Title: Probable E3 ubiquitin-protein ligase DTX3 (Dtx3) in Mus musculus

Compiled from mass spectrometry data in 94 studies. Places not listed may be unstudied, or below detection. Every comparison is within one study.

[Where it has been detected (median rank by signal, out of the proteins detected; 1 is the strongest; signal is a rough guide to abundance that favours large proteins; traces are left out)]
* hippocampal neurons [#2100 of 7300 (2 studies)]
* cortex [#2100 of 6700 (1 study)]
* testis [#3200 of 9500 (2 studies, 1700 to 4600)]
* frontal cortex [#2400 of 5400 (2 studies, 2000 to 2800)]
* nucleus accumbens [#2600 of 5400 (1 study)]
* primary neurons [#3400 of 9200 (1 study)]
* hippocampus [#2700 of 5700 (20 studies, middle half 2300 to 3200)]
* cortical cultures (Mus musculus with Human alphaherpesvirus 1) [#2300 of 4100 (1 study)]
* cerebral cortex [#3100 of 6900 (6 studies, 2800 to 4400)]
* striatum [#3400 of 6500 (3 studies, 2100 to 4200)]
* cortical neurons [#3400 of 6500 (4 studies, 2000 to 4200)]
* hypothalamus [#3400 of 6300 (5 studies, 2100 to 3900)]
* cortical cultures [#2900 of 4200 (1 study)]
* dentate gyrus [#3100 of 4700 (1 study)]
* prefrontal cortex [#3400 of 5700 (2 studies, 3100 to 3600)]
* cerebellum [#3800 of 6600 (5 studies, 2200 to 4200)]
* corpus callosum [#3500 of 5100 (2 studies, 3100 to 3900)]
* brain [#4000 of 6600 (21 studies, middle half 2900 to 4300)]
* astrocytes [#4300 of 6800 (2 studies, 3800 to 4800)]
* glomerulus [#4100 of 6300 (1 study)]
* dorsal root ganglion [#5000 of 8800 (2 studies, 4500 to 5500)]
* thalamus [#5100 of 8800 (1 study)]
* round spermatids [#4600 of 7000 (1 study)]
* thoracic aorta [#4900 of 7900 (1 study)]
* retina [#4800 of 7300 (3 studies, 4000 to 5300)]
* hepatoma cells [#6000 of 8600 (1 study)]

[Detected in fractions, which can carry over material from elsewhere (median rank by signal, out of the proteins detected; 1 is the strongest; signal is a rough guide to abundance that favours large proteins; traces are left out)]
* brain and spinal cord, myelin [#860 of 4400 (1 study)]

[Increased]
* 32 °C vs 37 °C, both in 350 mOsm/l medium — quiescent primary lung fibroblasts from mice, grown to confluence in culture — 1.7× (n=2)
* IgE and IL-4 vs untreated — cultured primary mouse mast cells — 1.9× (n=4)

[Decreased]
* Myc knockout vs control — splenic follicular B cells from mice, sorted and activated in culture with anti-IgM and IL-4 for 24 h — quantified only in Control (n=3)
* CYLD-deficient vs wild-type, day 4 of reprogramming — mouse embryonic fibroblasts and early iPSC colonies during reprogramming with Yamanaka factors — quantified only in WT day 4 (n=3)
* 4 weeks vs 1 week of age — kidney of C57BL/6J mice — 2× (n=10)
* chronic hypoxia vs standard chow diet (normoxia) — right ventricle of adult mice — 2.2× (n=4)

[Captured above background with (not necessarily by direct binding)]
* APEX2-CDK3 proximity labeling vs control AAV — biotin-phenol proximity-labeled streptavidin pull-downs from AAV-infected primary mouse cortical neurons — 3.3× (n=3)
* PSD95 intrabody-TurboID vs control TurboID, wild-type mice, 1 month — biotinylated proteins captured from hippocampal CA1 pyramidal neurons of mice — 3.4× (n=4)
* PSD95 intrabody-TurboID vs control TurboID, AppNL-G-F mice, 1 month — biotinylated proteins captured from hippocampal CA1 pyramidal neurons of mice — 3.6× (n=4)
* PSD95 intrabody-TurboID vs control TurboID, wild-type mice, 6 months — biotinylated proteins captured from hippocampal CA1 pyramidal neurons of mice — 3.4× (n=4)
* PSD95 intrabody-TurboID vs control TurboID, AppNL-G-F mice, 6 months — biotinylated proteins captured from hippocampal CA1 pyramidal neurons of mice — 3.8× (n=4); this study has 3 more such comparisons
* BIN1 isoform 1-TurboID vs cytosolic TurboID proximity labeling — streptavidin pull-downs of TurboID-biotinylated proteins from hippocampus-cortex of adult C57BL/6J mice expressing TurboID in neurons after 5 days of biotin in drinking water — 2× (n=9)
* PSD-targeted TurboID vs no TurboID — streptavidin pull-downs from somatosensory cortex of Tlx3-Cre mice (layer 5 IT neurons) — quantified only in Tlx3 PSD (n=2)
* PSD-targeted TurboID vs cytoplasmic TurboID — streptavidin pull-downs from somatosensory cortex of Tlx3-Cre mice (layer 5 IT neurons) — quantified only in Tlx3 PSD (n=3)
* PSD-targeted TurboID vs no TurboID — streptavidin pull-downs from somatosensory cortex of Sim1-Cre mice (layer 5 PT neurons) — quantified only in Sim1 PSD (n=2)
* PSD-targeted TurboID vs cytoplasmic TurboID — streptavidin pull-downs from somatosensory cortex of Sim1-Cre mice (layer 5 PT neurons) — quantified only in Sim1 PSD (n=3)

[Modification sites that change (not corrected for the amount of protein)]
* S14 phosphorylation (Q80V91): TrkC D240A;D242A knock-in vs wild type — cortex of 4-6 week-old mice — 1.3× higher (n=4)
* S183 phosphorylation (Q80V91): 32 °C vs 37 °C, both in 350 mOsm/l medium — quiescent primary lung fibroblasts from mice, grown to confluence in culture — 1.8× higher (n=2)